**ZMYM1, Zinc finger MYM-type protein 1 in Homo sapiens**

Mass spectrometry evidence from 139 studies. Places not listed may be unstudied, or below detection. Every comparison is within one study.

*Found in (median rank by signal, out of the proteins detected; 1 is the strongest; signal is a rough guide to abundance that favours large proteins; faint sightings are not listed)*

- embryoid bodies — rank 2100 of 9500 (1 study)
- D283 Med cells — rank 2600 of 9600 (1 study)
- H441 cells — rank 2400 of 7600 (1 study)
- prostate cancer cells — rank 1300 of 2000 (1 study)
- LM2 cells — rank 2700 of 7400 (1 study)
- Flp-In 293 cells — rank 3000 of 7700 (1 study)
- colon cancer cells — rank 2700 of 6100 (1 study)
- foreskin fibroblasts — rank 3400 of 9000 (1 study)
- Jurkat cells — rank 3000 of 6500 (5 studies, 2400 to 5800)
- trophectoderm-like cells — rank 3600 of 8600 (1 study)
- SK-MEL-28 cells — rank 4000 of 11000 (1 study)
- KYSE-270 cells — rank 3600 of 8300 (1 study)
- PANC-1 cells — rank 3500 of 7800 (3 studies, 3200 to 4300)
- 1321N1 cells — rank 4100 of 11000 (1 study)
- LS180 cells — rank 4100 of 11000 (1 study)
- K029A cells — rank 3300 of 6600 (1 study)
- MIA PaCa-2 cells — rank 3500 of 6500 (4 studies, 3000 to 4300)
- cancer cell lines — rank 3700 of 7300 (1 study)
- Kasumi-1 cells — rank 2900 of 4500 (1 study)
- HCT116 cells — rank 4000 of 8500 (6 studies, 3400 to 5100)
- SEM cells — rank 3900 of 8100 (1 study)
- T-ALL cells — rank 3800 of 7500 (1 study)
- HEK293T cells — rank 3800 of 7200 (15 studies, middle half 2600 to 4400)
- Ewing sarcoma cells — rank 3900 of 7300 (1 study)
- MDA-MB-231 cells — rank 4200 of 8500 (4 studies, 3600 to 6400)
- A375 cells — rank 4300 of 9000 (1 study)
- K562 cells — rank 3900 of 7300 (5 studies, 3700 to 4400)
- urothelial cells (Homo sapiens with BK polyomavirus) — rank 4000 of 7500 (1 study)
- DLD-1 cells — rank 3800 of 6600 (3 studies, 1300 to 6100)
- MEL202 R625G-DEG cells — rank 4100 of 7900 (1 study)
- urothelial cells — rank 4100 of 7500 (1 study)
- MCF7 cells — rank 3400 of 5000 (4 studies, 1700 to 4400)
- COR-L24 cells — rank 4400 of 8500 (1 study)
- embryonic stem cells — rank 4500 of 9000 (3 studies, 3600 to 6100)
- KBM-7 cells — rank 4200 of 7500 (1 study)
- HAP1 cells — rank 4100 of 7400 (4 studies, 2500 to 4600)
- OVCAR-8 cells — rank 3900 of 6300 (2 studies, 3800 to 4000)
- HT-1080 cells — rank 4500 of 8500 (2 studies, 3900 to 5200)
- SCaBER cells — rank 3600 of 5400 (1 study)
- T-REx-293 cells — rank 4800 of 8900 (1 study)
- MDA-MB-468 cells — rank 5300 of 11000 (1 study)
- HMC3 cells — rank 4700 of 8200 (1 study)
- SU.86.86 cells — rank 4700 of 7900 (1 study)
- BT-20 cells — rank 4700 of 8100 (1 study)
- HEK293 cells — rank 4800 of 8200 (12 studies, middle half 4400 to 5500)
- U937 cells — rank 4500 of 7300 (1 study)
- HaCaT cells (Homo sapiens with Human alphaherpesvirus 1) — rank 4300 of 6600 (1 study)
- Flp-In T-REx 293 cells — rank 4900 of 8300 (1 study)
- SW1990 cells — rank 4500 of 7000 (1 study)
- BT-549 cells — rank 4600 of 7500 (1 study)
- HepG2 cells — rank 4900 of 8200 (1 study)
- U2OS cells — rank 4400 of 6700 (3 studies, 3600 to 4500)
- 2-cell embryo — rank 4200 of 6100 (1 study)
- induced pluripotent stem cells — rank 4800 of 7700 (7 studies, 3500 to 5600)
- A549 cells — rank 5100 of 8700 (2 studies, 4000 to 6200)
- OVCAR-3 cells — rank 5100 of 8700 (2 studies, 4900 to 5300)
- NALM-6 cells — rank 5000 of 8100 (1 study)
- N/TERT-1 keratinocytes — rank 4600 of 6900 (1 study)
- RKO cells — rank 4800 of 7000 (1 study)
- Huh7 cells — rank 5000 of 7400 (5 studies, 2700 to 5900)
- A549 cells (Homo sapiens with Influenza A virus) — rank 5400 of 8600 (1 study)
- LNCaP cells — rank 5500 of 8800 (1 study)
- HaCaT cells — rank 5200 of 7700 (2 studies, 3900 to 6500)
- renal proximal tubular epithelial cells (Homo sapiens with BK polyomavirus) — rank 5100 of 7500 (1 study)
- renal proximal tubular epithelial cells — rank 5200 of 7500 (1 study)
- fibroblasts — rank 5200 of 7600 (1 study)
- BLM cells — rank 5300 of 7700 (1 study)
- NCI-H660 cells — rank 5900 of 9500 (1 study)
- HT-29 cells — rank 5500 of 8000 (2 studies, 4700 to 6200)
- SH-SY5Y cells — rank 6000 of 9500 (2 studies, 5500 to 6400)
- PC-3 cells — rank 6000 of 9000 (1 study)
- ovarian tumor — rank 6000 of 8900 (1 study)
- iPSC-derived cardiomyocytes — rank 6900 of 11000 (1 study)

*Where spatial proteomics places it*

- nucleus — NCI-H2009 cells, Flp-In 293 cells
- nucleoplasm — HEK293 cells

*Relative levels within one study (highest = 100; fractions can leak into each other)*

- BT-549 cells 100, HCC1569 cells 87, HCC1187 cells 84, HCC1937 cells 79, down to SK-BR-3 cells 57
- induced pluripotent stem cells 100, RKO cells 37, HT-29 cells 34
- RPMI-8402 cells 100, A3 cells 81, MOLT-13 cells 79, ALL-PO cells 77, down to COG-LL-356h cells 18
- KYSE-270 cells 100, COR-L24 cells 68, SU.86.86 cells 34
- induced pluripotent stem cells 100, HUVEC 29, iPSC-derived endothelial cells 17
- MIA PaCa-2 cells 100, PANC-1 cells 74, SW1990 cells 41, Panc 10.05 cells 19, down to HPAC cells 2

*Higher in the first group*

- human induced pluripotent stem cells 201B7 vs human dermal fibroblasts HDF1388 in culture; iPSC 201B7 vs parental dermal fibroblasts: quantified only in iPSC (n=3)
- human K029A melanoma cells; pitavastatin plus GGPP vs pitavastatin alone, in BRAF-inhibitor resistant cells: 1.3-fold (n=3)
- early-stage non-small cell lung cancer tumours; squamous cell carcinoma vs adenocarcinoma: 1.3-fold (n=32)
- early-stage non-small cell lung cancer tumours; large cell neuroendocrine carcinoma vs adenocarcinoma: 1.5-fold (n=10)
- human U1 promonocytic cells latently infected with HIV-1; DON vs untreated: 1.6-fold (n=3)
- human U1 promonocytic cells latently infected with HIV-1; DON plus prostratin vs untreated: 2-fold (n=3)

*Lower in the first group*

- 10-week cortical organoids differentiated from human induced pluripotent stem cells vs human induced pluripotent stem cells (UCLiOO017-A-1 line); cortical organoids (IDMA medium) vs undifferentiated iPSCs: quantified only in iPSC (n=3)
- embryoid bodies differentiated from human hi12 iPSCs vs human hi12 induced pluripotent stem cells; embryoid bodies vs iPSCs: 1.5-fold (n=3)
- human GSC456 glioblastoma stem cells; YRDC knockdown vs control knockdown, both in high threonine medium: 1.4-fold (n=4)
- NP-40-insoluble fraction of human IMR90 lung fibroblasts; replicative senescent vs proliferative: 1.6-fold (n=4)
- NP-40-insoluble fraction of human IMR90 lung fibroblasts; replicative senescent vs proliferative, both ATP-supplemented: 1.8-fold (n=4)
- proliferative early-passage human IMR90 lung fibroblasts; Inflachromene (5 days) vs untreated: 1.7-fold (n=3)
- proliferative early-passage human IMR90 lung fibroblasts; DMAG-17 (3 days) vs untreated: 2.2-fold (n=3)
- proliferative early-passage human IMR90 lung fibroblasts; serum starvation (0.01% FBS, 1 day) vs complete medium: 1.8-fold (n=3)
- induced hepatocytes differentiated from human iPSCs in culture vs human induced pluripotent stem cells; induced hepatocytes vs iPSCs, both control: quantified only in iPSC control (n=5)
- human hiPSC-derived Ngn2-induced neurons vs human hiPSCs; Ngn2-induced neurons (18 days) vs hiPSCs: 4-fold (n=2)
- H9 human embryonic stem cells differentiating into induced neurons by NGN2 induction; day 4 vs day 0 of neuronal differentiation: 1.3-fold (n=2)
- H9 human embryonic stem cells differentiating into induced neurons by NGN2 induction; day 8 vs day 0 of neuronal differentiation: 1.6-fold (n=2)
- H9 human embryonic stem cells differentiating into induced neurons by NGN2 induction; day 10 vs day 0 of neuronal differentiation: 1.9-fold (n=2)
- H9 human embryonic stem cells differentiating into induced neurons by NGN2 induction; day 12 vs day 0 of neuronal differentiation: 2-fold (n=2)
- human iPSC-derived cells carrying doxycycline-inducible NGN2, cultured feeder-free; day 7 of neuronal induction vs undifferentiated iPSCs: 4.3-fold (n=3)
- human iPSC-derived cells carrying doxycycline-inducible NGN2, cultured feeder-free; day 14 of neuronal induction vs undifferentiated iPSCs: 3.4-fold (n=3)
- human iPSC-derived endothelial cells vs human induced pluripotent stem cells; iPSC-derived endothelial cells (day 21) vs undifferentiated iPSCs: 5.7-fold (n=3)
- human induced pluripotent stem cells differentiated into keratinocytes in culture; day 17 of differentiation vs day 0: 1.9-fold (n=5)
- human NGN3-inducible iPSC-derived neurons (NGN3m line) differentiated in culture; day 3 vs day 0 of doxycycline-induced NGN3 differentiation: 1.7-fold (n=3)
- human Ff-I01 iPSCs differentiated into hepatocyte-like cells in 2D culture; day 13 of differentiation vs day 0 iPSCs: 2.1-fold (n=3)
- human Ff-I01 iPSCs differentiated into hepatocyte-like cells in 2D culture; day 17 of differentiation vs day 0 iPSCs: 4.7-fold (n=2)
- human Ff-I01 iPSCs differentiated into hepatocyte-like cells in 2D culture; day 21 of differentiation vs day 0 iPSCs: 3.1-fold (n=3)
- human LNCaP cells; compound T (48 h) vs DMSO: 2.1-fold (n=3)
- human MDA-MB-231 breast cancer cells; palbociclib (7 days) vs DMSO, in serum-containing medium: 1.8-fold (n=2)
- human MDA-MB-231 breast cancer cells; palbociclib (7 days) vs DMSO, serum-free medium for the last 24 h: 1.7-fold (n=3)
- human PANC-1 pancreatic cancer cells; RMC-7977 (168 h) vs DMSO: 1.9-fold (n=3)
- pancreatic cells differentiated in vitro from human embryonic stem cell line HUES8; day 59 duct-like organoids vs day 13 pancreatic progenitors: 1.7-fold (n=3)
- human PC3 cells; compound T (48 h) vs DMSO: 2.5-fold (n=3)
- human ReNcell neural stem cells differentiated into neurons; day 3 vs day 0 of neuronal induction, 2D culture: 1.6-fold (n=2)
- human ReNcell neural stem cells differentiated into neurons; day 8 vs day 0 of neuronal induction, 2D culture: 1.8-fold (n=2)
- human ReNcell neural stem cells differentiated into neurons; day 18 vs day 0 of neuronal induction, 2D culture: 2-fold (n=2)
- human SH-SY5Y neuroblastoma cells; FT671 vs DMSO, undifferentiated: 2.2-fold (n=3)
- human SH-SY5Y neuroblastoma cells; differentiation for 10 days vs undifferentiated, wild type: 1.8-fold (n=3)
- human U2OS osteosarcoma cells; Nutlin-3a (24 h) vs DMSO, in parental cells: 1.5-fold (n=10)
- human U2OS osteosarcoma cells; Nutlin-3a (24 h) vs DMSO, in RFX7 knock-out cells: 1.7-fold (n=10)
- human VCaP prostate cancer cells after 2 days in hormone-deprived medium; 1 nM R1881 for 28 h vs DMSO: 1.5-fold (n=3)

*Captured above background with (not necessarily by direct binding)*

- chromatin immunoprecipitates from doxycycline-induced human H9-TCF7L1 embryonic stem cells; anti-FLAG (FLAG-TCF7L1) pull-down vs IgG control: quantified only in FLAG-TCF7L1 (n=3)
- anti-FLAG pull-downs from human Flp-In T-REx HEK293 cells inducibly expressing V5-FLAG-tagged GCase or empty vector; wild-type GCase pull-down vs empty vector control: 5-fold (n=2)
- anti-FLAG pull-downs from human Flp-In T-REx HEK293 cells inducibly expressing V5-FLAG-tagged GCase or empty vector; E326K GCase pull-down vs empty vector control: 4.9-fold (n=2)
- anti-FLAG pull-downs from human Flp-In T-REx HEK293 cells inducibly expressing V5-FLAG-tagged GCase or empty vector; L444P GCase pull-down vs empty vector control: 5.1-fold (n=2)
- streptavidin pull-downs from human HEK293T cells transiently expressing BirA* fusion proteins; BirA*-CoREST1 pull-down vs BirA*-NLS: 2.1-fold (n=3)
- streptavidin pull-downs of biotinylated proteins from human HEK293T cells expressing BioID-Myc constructs; BioID-Myc-EYA4 pull-down vs BioID-Myc alone: 2.7-fold (n=4)
- anti-FLAG pull-downs from nuclear extract of human induced pluripotent stem cells; MBD3-3xFLAG pull-down vs untagged control pull-down: quantified only in MBD3-FLAG (n=3)
- streptavidin pull-downs of biotinylated proteins from human RKO cells expressing TurboID-TRIM52 vs streptavidin pull-downs of biotinylated proteins from human RKO cells expressing TurboID-EGFP; TurboID-TRIM52 pull-down vs TurboID-EGFP pull-down, both untreated: 5.3-fold (n=3)
- streptavidin pull-downs from human U2OS cell lines stably expressing TurboID constructs; TurboID-PML wild type vs TurboID alone: quantified only in PML WT (n=3)
- streptavidin pull-downs from human U2OS cell lines stably expressing TurboID constructs; TurboID-PML 3MAS mutant vs TurboID alone: quantified only in PML 3MAS (n=3)
- streptavidin pull-downs from human U2OS cell lines stably expressing TurboID constructs; TurboID-PML wild type vs TurboID alone, both with arsenic trioxide: quantified only in PML WT ATO (n=3)

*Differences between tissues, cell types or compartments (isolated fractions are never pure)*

- Homo sapiens CD4+ T cells; nucleus vs cytosol, resting cells: 2.2-fold higher (n=3)
- Homo sapiens; HT-29 cells vs iPSCs: 2.5-fold lower (n=3)
- Homo sapiens; HUVECs vs iPSCs: 3.5-fold lower (n=3)
- Homo sapiens; RKO cells vs iPSCs: 2.6-fold lower (n=3)

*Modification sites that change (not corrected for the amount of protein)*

- S336 phosphorylation (Q5SVZ6): human cardiac myocytes (HCM) in culture; 10% serum (10 min) vs untreated: 2.9-fold higher (n=4)
- S336 phosphorylation (Q5SVZ6): human ML-1 cells; 10% serum (10 min) vs untreated: 2.5-fold higher (n=4)
- S669 and/or S670 phosphorylation (Q5SVZ6): human OVCAR-8 ovarian cancer cells; brigatinib (2.5 µM, 24 h) vs untreated: 6.6-fold lower (n=3)